## Sperm-associated antigen 5 (Spag5) in Mus musculus [Q7TME2]

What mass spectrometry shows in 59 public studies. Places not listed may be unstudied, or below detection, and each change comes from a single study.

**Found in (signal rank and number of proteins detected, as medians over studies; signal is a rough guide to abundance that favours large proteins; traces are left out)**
cortical GFP-negative cells [rank 830 of 4700 (1 study)]
B16-F10 cells [rank 2200 of 7400 (1 study)]
immortalized macrophages [rank 1800 of 4900 (1 study)]
lung adenocarcinoma cells [rank 2200 of 5500 (1 study)]
E0771 cells [rank 2500 of 6000 (1 study)]
embryo [rank 2400 of 5400 (2 studies, 1300 to 3600)]
bone marrow inflammatory monocytes [rank 3000 of 6700 (1 study)]
MII oocytes [rank 2600 of 5200 (2 studies, 2600 to 2700)]
ML-1 cells [rank 3100 of 7000 (1 study)]
fetal liver HSPCs [rank 2300 of 3800 (1 study)]
embryonic fibroblasts [rank 3100 of 6900 (4 studies, 560 to 4600)]
B cells [rank 3300 of 7500 (1 study)]
embryonic stem cells [rank 3000 of 5700 (11 studies, middle half 2300 to 3400)]
Pfa1 cells [rank 2700 of 4100 (1 study)]
round spermatids [rank 3600 of 7000 (1 study)]
gastruloids [rank 3100 of 5000 (1 study)]
late 1-cell embryo [rank 3200 of 5200 (2 studies, 2900 to 3400)]
head [rank 3300 of 5800 (1 study)]
NIH-3T3 cells [rank 3700 of 6800 (3 studies, 2400 to 4100)]
Th17 cells [rank 3600 of 6000 (1 study)]
late 2-cell embryo [rank 3400 of 5200 (2 studies, 3300 to 3600)]
somites [rank 4300 of 7500 (1 study)]
mIMCD3 cells [rank 3800 of 5500 (1 study)]
anterior presomitic mesoderm [rank 4400 of 7500 (1 study)]
Ba/F3 cells [rank 3900 of 5700 (1 study)]
T cells [rank 4500 of 7400 (1 study)]
CGR8 cells [rank 4000 of 6000 (1 study)]
blood progenitor cells [rank 4800 of 8300 (1 study)]
CD8+ T cells [rank 4600 of 7800 (2 studies, 4100 to 5200)]
posterior presomitic mesoderm [rank 4600 of 7400 (1 study)]
MutuDC cells [rank 4300 of 6400 (1 study)]
lymph node T cells [rank 4500 of 7000 (1 study)]
pluripotent stem cells [rank 4500 of 7000 (1 study)]
MH22a cells [rank 4300 of 6300 (1 study)]
pancreatic cancer cells [rank 4700 of 7100 (1 study)]
Th2 cells [rank 4800 of 7200 (2 studies, 4600 to 4900)]
spermatogonia [rank 4900 of 7300 (1 study)]
Hepa 1-6 cells [rank 5000 of 7800 (1 study)]
spermatocytes [rank 4800 of 7000 (1 study)]
MIN6 cells [rank 5300 of 8300 (1 study)]

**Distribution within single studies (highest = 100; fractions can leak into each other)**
4-cell embryo 100, MII oocytes 67, late 1-cell embryo 39, late 2-cell embryo 37

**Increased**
anti-IgM (40 h) vs naive, in B cells purified from lymph nodes of adult C57BL/6 mice: quantified only in IgM (n=3)
anti-IgM + anti-CD40 (40 h) vs naive, in B cells purified from lymph nodes of adult C57BL/6 mice: quantified only in IgM + CD40 (n=3)
anti-IgM + anti-CD40 + IL-4 (40 h) vs naive, in B cells purified from lymph nodes of adult C57BL/6 mice: quantified only in IgM + CD40 + IL-4 (n=3)
anti-IgM + IL-4 (40 h) vs naive, in B cells purified from lymph nodes of adult C57BL/6 mice: quantified only in IgM + IL-4 (n=3)
late G1 (high phospho-Rb) vs G0/early G1 (low phospho-Rb), in activated OT-1 CD8 T cells expanded in culture from mouse lymph nodes, fixed and sorted by cell cycle phase: 2.3-fold (n=3)
S phase vs late G1 phase, in activated OT-1 CD8 T cells expanded in culture from mouse lymph nodes, fixed and sorted by cell cycle phase: 2.1-fold (n=3)
G2 and M phase vs late G1 phase, in activated OT-1 CD8 T cells expanded in culture from mouse lymph nodes, fixed and sorted by cell cycle phase: 2.9-fold (n=3)
CD3/CD28 stimulation for 48 h vs not stimulated, Foxk1 knockout, in CD8+ T cells from wild-type mice: quantified only in KO 48 h (n=4)
Beng50 vs untreated, wild-type cells, in cultured mouse cells with wild-type ZNG1: 1.7-fold (n=4)
G2 and M phase vs G1 phase, in mouse NIH3T3 fibroblasts, fixed and sorted by cell cycle phase: 2.7-fold (n=4)
hypoxia vs normoxia, wild type, in murine T cells: 1.6-fold (n=4)

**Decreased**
TLR9 ligand added vs none, in Rock1 knockout B cells stimulated with anti-IgM and anti-CD40, in splenic CD23+ B cells from mice, purified and stimulated in vitro: 1.5-fold (n=4)
ZNG1 mutant vs wild type, both with Beng50, in cultured mouse cells with mutant ZNG1 vs cultured mouse cells with wild-type ZNG1: 2.6-fold (n=4)
Ctu1 knockout vs control, both with 50 nM rapamycin, in mouse EPP2 pancreatic cancer cells with doxycycline-induced Cas9: 1.8-fold (n=5)
Elp3 knockout vs control, both with 50 nM rapamycin, in mouse EPP2 pancreatic cancer cells with doxycycline-induced Cas9: 2-fold (n=5)
50 nM rapamycin (40 h) vs DMSO in Ctu1 knockout cells, in mouse EPP2 pancreatic cancer cells with doxycycline-induced Cas9: 1.9-fold (n=5)
50 nM rapamycin (40 h) vs DMSO in Elp3 knockout cells, in mouse EPP2 pancreatic cancer cells with doxycycline-induced Cas9: 2.1-fold (n=5)
72 h vs 0 h, in mouse embryonic stem cell-derived gastruloids: 1.6-fold (n=3)
48 h vs 0 h, in mouse embryonic stem cell-derived gastruloids: 1.5-fold (n=3)
IL-4 vs untreated, in cultured primary mouse mast cells: quantified only in untreated (n=4)
IgE and IL-4 vs untreated, in cultured primary mouse mast cells: quantified only in untreated (n=4)
IgE and IL-33 vs untreated, in cultured primary mouse mast cells: quantified only in untreated (n=4)
IgE, IL-4 and IL-33 vs untreated, in cultured primary mouse mast cells: quantified only in untreated (n=4)
CpG vs mock, in MutuDC dendritic cell line from mouse: 3.3-fold (n=3)
LPS vs untreated, in ROSA control knockout cells, in RAW264.7-Dox-Cas9 mouse macrophage cells with Cas9 induced by doxycycline: 1.8-fold (n=3)
round spermatids vs late diplotene spermatocytes, in sorted male germ cells from mouse testis: 1.8-fold (n=3)
IL-1β and IL-23 (psoriatic) vs IL-7 alone (homeostatic), in in vitro-expanded IL-17-producing γδ T cells from mouse lymph nodes: 1.5-fold (n=12)

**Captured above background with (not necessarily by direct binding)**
TRF2 ChIP vs IgG ChIP, in ChIP pull-downs of crosslinked chromatin from mouse R1E embryonic stem cells: quantified only in TRF2 ChIP (n=4)

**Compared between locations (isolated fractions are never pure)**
nucleus vs cytosol, in mouse neural stem cells: 2.4-fold lower (n=4)

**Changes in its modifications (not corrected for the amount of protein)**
S12 phosphorylation (Q7TME2): JAK2 V617F vs wild-type JAK2, both untreated, in mouse Ba/F3 pro-B cells expressing JAK2: quantified only in V617F untreated (n=4)
S12 and/or S14 phosphorylation (Q7TME2): Ybx1 shRNA knockdown vs non-targeting shRNA, in mouse Ba/F3 pro-B cells expressing JAK2 V617F: 1.7-fold higher (n=4)
S14 phosphorylation (Q7TME2): JAK2 V617F vs wild-type JAK2, both untreated, in mouse Ba/F3 pro-B cells expressing JAK2: 4.6-fold higher (n=4)
S229 phosphorylation (Q7TME2): MEK inhibitor vs DMSO, in mouse Ba/F3 pro-B cells expressing JAK2 V617F: quantified only in DMSO (n=4)
S229 phosphorylation (Q7TME2): HBSS starvation (1 h) vs fed DMEM, in ULK1-re-expressing cells, in ULK1/ULK2 double knockout mouse embryonic fibroblasts: 1.9-fold higher (n=5)